Title: Protein changes in human joint-implant sonicate fluid in periprosthetic infection versus non-infectious failure [1-185 of 1301]

Periprosthetic joint infection is a serious complication of joint replacement and can be hard to tell apart from failure without infection. Implant components removed at knee revision surgery were sonicated, and the released fluid was compared between infected and non-infected failures. Neutrophils dominate the host response to bacterial infection and can release neutrophil extracellular traps, webs of chromatin studded with granule proteins.

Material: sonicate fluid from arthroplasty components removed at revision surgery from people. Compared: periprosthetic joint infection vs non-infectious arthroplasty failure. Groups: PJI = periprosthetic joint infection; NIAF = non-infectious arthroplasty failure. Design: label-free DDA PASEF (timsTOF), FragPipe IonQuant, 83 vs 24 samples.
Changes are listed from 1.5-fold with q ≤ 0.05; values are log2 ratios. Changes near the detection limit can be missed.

Of 2944 proteins compared, 585 were higher and 716 lower in “PJI” than in “NIAF”.

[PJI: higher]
gene	protein	log2 fold change
S100A12	Protein S100-A12	+6.1
GCA	Grancalcin	+4.6
ANXA3	Annexin A3	+4.6
NLRC4	NLR family CARD domain-containing protein 4	+4.5
APAF1	Apoptotic protease-activating factor 1	+4.5
LTF	Lactotransferrin	+4.3
UNC13D	Protein unc-13 homolog D	+4.3
IRAK3	Interleukin-1 receptor-associated kinase 3	+4.3
MMP8	Neutrophil collagenase	+4.2
PADI4	Protein-arginine deiminase type-4	+4.1
NCF4	Neutrophil cytosol factor 4	+4.1
ARHGAP9	Rho GTPase-activating protein 9	+4.0
SMCHD1	Structural maintenance of chromosomes flexible hinge domain-containing protein 1	+4.0
S100A8	Protein S100-A8	+3.9
CDA	Cytidine deaminase	+3.8
LCN2	Neutrophil gelatinase-associated lipocalin	+3.8
PRTN3	Myeloblastin	+3.8
NBEAL2	Neurobeachin-like protein 2	+3.7
RAB27A	Ras-related protein Rab-27A	+3.7
S100A9	Protein S100-A9	+3.6
IMPDH1	Inosine-5'-monophosphate dehydrogenase 1	+3.6
OLFM4	Olfactomedin-4	+3.6
NAMPT	Nicotinamide phosphoribosyltransferase	+3.5
BPI	Bactericidal permeability-increasing protein	+3.5
AZU1	Azurocidin	+3.5
PADI2	Protein-arginine deiminase type-2	+3.5
CAMP	Cathelicidin antimicrobial peptide	+3.5
SKAP2	Src kinase-associated phosphoprotein 2	+3.4
ELANE	Neutrophil elastase	+3.4
CEACAM8	Cell adhesion molecule CEACAM8	+3.4
FGR	Tyrosine-protein kinase Fgr	+3.4
MNDA	Myeloid cell nuclear differentiation antigen	+3.3
CTSG	Cathepsin G	+3.3
PTK2B	Protein-tyrosine kinase 2-beta	+3.3
INPP5D	Phosphatidylinositol 3,4,5-trisphosphate 5-phosphatase 1	+3.3
GYS1	Glycogen [starch] synthase, muscle	+3.3
NCF1	Neutrophil cytosol factor 1	+3.2
DYSF	Dysferlin	+3.2
CYP4F3	Cytochrome P450 4F3	+3.2
RASSF2	Ras association domain-containing protein 2	+3.2
DEFA4	Defensin alpha 4	+3.1
ATP2A3	Sarcoplasmic/endoplasmic reticulum calcium ATPase 3	+3.1
FES	Tyrosine-protein kinase Fes/Fps	+3.1
VNN2	Pantetheine hydrolase VNN2	+3.1
DEFA1	Neutrophil defensin 1	+3.1
PGLYRP1	Peptidoglycan recognition protein 1	+3.0
MAP2K3	Dual specificity mitogen-activated protein kinase kinase 3	+3.0
MPO	Myeloperoxidase	+3.0
NCF2	Neutrophil cytosol factor 2	+3.0
PRKCD	Protein kinase C delta type	+2.9
RAB24	Ras-related protein Rab-24	+2.9
MAPKAPK2	MAP kinase-activated protein kinase 2	+2.9
DOK3	Docking protein 3	+2.9
BST1	ADP-ribosyl cyclase/cyclic ADP-ribose hydrolase 2	+2.9
PTPRJ	Receptor-type tyrosine-protein phosphatase eta	+2.9
CYFIP2	Cytoplasmic FMR1-interacting protein 2	+2.8
PFKFB2	6-phosphofructo-2-kinase/fructose-2,6-bisphosphatase 2	+2.8
DGKA	Diacylglycerol kinase alpha	+2.8
AGL	Glycogen debranching enzyme	+2.8
PREX1	Phosphatidylinositol 3,4,5-trisphosphate-dependent Rac exchanger 1 protein	+2.8
CBL	E3 ubiquitin-protein ligase CBL	+2.8
AMPD3	AMP deaminase 3	+2.8
SAFB2	Scaffold attachment factor B2	+2.8
CA4	Carbonic anhydrase 4	+2.7
VAV1	Proto-oncogene vav	+2.7
STK4	Serine/threonine-protein kinase 4	+2.7
NAPRT	Nicotinate phosphoribosyltransferase	+2.7
STBD1	Starch-binding domain-containing protein 1	+2.7
SERPINB10	Serpin B10	+2.7
FCGR3B	Low affinity immunoglobulin gamma Fc region receptor III-B	+2.6
PXN	Paxillin	+2.6
RAB31	Ras-related protein Rab-31	+2.6
STAT5B	Signal transducer and activator of transcription 5B	+2.6
SAA2	Serum amyloid A-2 protein	+2.6
RPS6KA1	Ribosomal protein S6 kinase alpha-1	+2.5
SLC2A3	Solute carrier family 2, facilitated glucose transporter member 3	+2.5
CEACAM6	Cell adhesion molecule CEACAM6	+2.5
RNASE3	Eosinophil cationic protein	+2.5
DEF6	Differentially expressed in FDCP 6 homolog	+2.5
CRLF3	Cytokine receptor-like factor 3	+2.4
MYO1F	Unconventional myosin-If	+2.4
EHD1	EH domain-containing protein 1	+2.4
GMFG	Glia maturation factor gamma	+2.4
RAC2	Ras-related C3 botulinum toxin substrate 2	+2.4
ACAP2	Arf-GAP with coiled-coil, ANK repeat and PH domain-containing protein 2	+2.4
PRKCB	Protein kinase C beta type	+2.4
SERPINB1	Leukocyte elastase inhibitor	+2.4
FCN1	Ficolin-1	+2.3
GRK6	G protein-coupled receptor kinase 6	+2.3
IMPDH2	Inosine-5'-monophosphate dehydrogenase 2	+2.3
VNN1	Pantetheinase	+2.3
PLCG2	1-phosphatidylinositol 4,5-bisphosphate phosphodiesterase gamma-2	+2.3
CORO1A	Coronin-1A	+2.3

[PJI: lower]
gene	description	log2 fold change
PRG4	Proteoglycan 4	-4.0
TNXB	Tenascin-X	-3.8
AHNAK	Neuroblast differentiation-associated protein AHNAK	-3.7
CRTAC1	Cartilage acidic protein 1	-3.1
HSPG2	Basement membrane-specific heparan sulfate proteoglycan core protein	-3.0
HTRA1	Serine protease HTRA1	-2.9
FMOD	Fibromodulin	-2.8
FLNB	Filamin-B	-2.6
SPP1	Osteopontin	-2.6
CILP	Cartilage intermediate layer protein 1	-2.6
SFXN3	Sideroflexin-3	-2.6
TNC	Tenascin	-2.5
ITGAV	Integrin alpha-V	-2.5
GAA	Lysosomal alpha-glucosidase	-2.5
HMOX1	Heme oxygenase 1	-2.5
NCEH1	Neutral cholesterol ester hydrolase 1	-2.4
PCK2	Phosphoenolpyruvate carboxykinase [GTP], mitochondrial	-2.4
CALU	Calumenin	-2.4
NIBAN2	Protein Niban 2	-2.4
GATM	Glycine amidinotransferase, mitochondrial	-2.3
LONP1	Lon protease homolog, mitochondrial	-2.3
PC	Pyruvate carboxylase, mitochondrial	-2.3
CAVIN1	Caveolae-associated protein 1	-2.3
PRELP	Prolargin	-2.3
PLEC	Plectin	-2.3
FABP3	Fatty acid-binding protein, heart	-2.3
IDH3A	Isocitrate dehydrogenase [NAD] subunit alpha, mitochondrial	-2.2
LIPA	Lysosomal acid lipase/cholesteryl ester hydrolase	-2.2
P4HA1	Prolyl 4-hydroxylase subunit alpha-1	-2.2
PPT1	Palmitoyl-protein thioesterase 1	-2.2
INF2	Inverted formin-2	-2.2
ITGA5	Integrin alpha-5	-2.2
CSPG4	Chondroitin sulfate proteoglycan 4	-2.2
RBMX	RNA-binding motif protein, X chromosome	-2.2
OGN	Mimecan	-2.1
MYOF	Myoferlin	-2.1
EMILIN2	EMILIN-2	-2.1
UGDH	UDP-glucose 6-dehydrogenase	-2.1
NID1	Nidogen-1	-2.1
ACAN	Aggrecan core protein	-2.1
HEXB	Beta-hexosaminidase subunit beta	-2.1
ACOT9	Acyl-coenzyme A thioesterase 9, mitochondrial	-2.1
VIM	Vimentin	-2.1
APOBR	Apolipoprotein B receptor	-2.1
DLST	Dihydrolipoyllysine-residue succinyltransferase component of 2-oxoglutarate dehydrogenase complex, mitochondrial	-2.1
PLD3	5'-3' exonuclease PLD3	-2.1
PHB1	Prohibitin 1	-2.1
BCAT1	Branched-chain-amino-acid aminotransferase, cytosolic	-2.1
CD109	CD109 antigen	-2.1
PLOD3	Multifunctional procollagen lysine hydroxylase and glycosyltransferase LH3	-2.0
EMD	Emerin	-2.0
CYP27A1	Sterol 26-hydroxylase, mitochondrial	-2.0
MYO1C	Unconventional myosin-Ic	-2.0
AFG3L2	Mitochondrial inner membrane m-AAA protease component AFG3L2	-2.0
IARS2	Isoleucine--tRNA ligase, mitochondrial	-2.0
ASPH	Aspartyl/asparaginyl beta-hydroxylase	-2.0
COL6A2	Collagen alpha-2(VI) chain	-2.0
LRP1	Prolow-density lipoprotein receptor-related protein 1	-2.0
IMMT	MICOS complex subunit MIC60	-2.0
HLA-DRA	HLA class II histocompatibility antigen, DR alpha chain	-2.0
FCGRT	IgG receptor FcRn large subunit p51	-1.9
ESYT1	Extended synaptotagmin-1	-1.9
NUCB1	Nucleobindin-1	-1.9
HSPB1	Heat shock protein beta-1	-1.9
TPPP3	Tubulin polymerization-promoting protein family member 3	-1.9
FBP1	Fructose-1,6-bisphosphatase 1	-1.9
COL6A1	Collagen alpha-1(VI) chain	-1.9
CRYAB	Alpha-crystallin B chain	-1.9
AOC3	Amine oxidase [copper-containing] 3	-1.9
PLXDC2	Plexin domain-containing protein 2	-1.9
BCKDK	Branched-chain alpha-ketoacid dehydrogenase kinase	-1.9
LMNA	Prelamin-A/C	-1.9
TNS1	Tensin-1	-1.9
TPD52L2	Tumor protein D54	-1.9
MSR1	Macrophage scavenger receptor types I and II	-1.9
ITGAX	Integrin alpha-X	-1.9
COMP	Cartilage oligomeric matrix protein	-1.8
RRBP1	Ribosome-binding protein 1	-1.8
COLGALT1	Procollagen galactosyltransferase 1	-1.8
LTBP2	Latent-transforming growth factor beta-binding protein 2	-1.8
MMP2	72 kDa type IV collagenase	-1.8
GATD3B	Putative glutamine amidotransferase-like class 1 domain-containing protein 3B, mitochondrial	-1.8
SLC25A13	Electrogenic aspartate/glutamate antiporter SLC25A13, mitochondrial	-1.8
LRPPRC	Leucine-rich PPR motif-containing protein, mitochondrial	-1.8
ABI3BP	Target of Nesh-SH3	-1.8
ALDH7A1	Alpha-aminoadipic semialdehyde dehydrogenase	-1.8
PARVA	Alpha-parvin	-1.8
LACTB	Serine beta-lactamase-like protein LACTB, mitochondrial	-1.8
ANXA2	Annexin A2	-1.8
HDLBP	Vigilin	-1.8
NDUFS2	NADH dehydrogenase [ubiquinone] iron-sulfur protein 2, mitochondrial	-1.8
RPL31	Large ribosomal subunit protein eL31	-1.8

Many of the most increased proteins are neutrophil granule or effector proteins: S100A8, S100A9 and S100A12, lactotransferrin, MMP8, elastase, proteinase 3, azurocidin, cathelicidin, and PADI4, the enzyme that citrullinates histones during trap formation. Lubricin (PRG4), tenascin-X, fibromodulin, CILP and other cartilage and joint-lining matrix proteins are lower, along with several mitochondrial enzymes. Much of this pattern reflects a shift in which cells and tissue debris are present on the implant, rather than changes within a single cell type.